## Vitis vinifera 40S ribosomal protein S15a (VITISV_007037)

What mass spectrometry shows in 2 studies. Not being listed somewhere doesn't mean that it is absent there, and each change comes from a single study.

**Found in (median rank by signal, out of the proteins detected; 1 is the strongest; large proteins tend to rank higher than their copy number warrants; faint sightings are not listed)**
- leaf petiole [#210 of 3900 (1 study)]
- leaf petiole (Vitis vinifera with Grapevine red blotch virus) [#240 of 4000 (1 study)]
- berry skin (Vitis vinifera with Vitis berlandieri with Vitis riparia) [#230 of 1000 (1 study)]
- berry skin (Vitis vinifera with Vitis labrusca) [#230 of 820 (1 study)]
- berry skin [#270 of 1000 (1 study)]
- leaf (Vitis vinifera with Grapevine red blotch virus) [#660 of 3000 (1 study)]
- leaf [#670 of 2900 (1 study)]
- young leaf (Vitis vinifera with Grapevine red blotch virus) [#810 of 2400 (1 study)]
- young leaf [#1000 of 2400 (1 study)]